== XI-H, Myosin-14, Arabidopsis thaliana [F4JM19] ==

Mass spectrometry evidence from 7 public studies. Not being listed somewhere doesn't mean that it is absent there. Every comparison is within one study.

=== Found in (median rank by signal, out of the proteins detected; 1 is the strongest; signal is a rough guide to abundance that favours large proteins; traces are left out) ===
whole plant  rank 2700 of 8400 (2 studies, 1500 to 4000)
root  rank 3400 of 6600 (3 studies, 3300 to 5100)

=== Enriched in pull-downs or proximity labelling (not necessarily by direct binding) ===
MTF BirA mitochondrial pull-down vs wild-type control pull-down — streptavidin pull-downs of mitochondria from Arabidopsis thaliana root cell cultures — 3.7x (n=3)
3HA-FBW2 pull-down in ago1-27 mutant vs Col-0 control — anti-HA immunoprecipitates from Arabidopsis thaliana seedlings — quantified only in FBW2 in ago1-27 (n=4)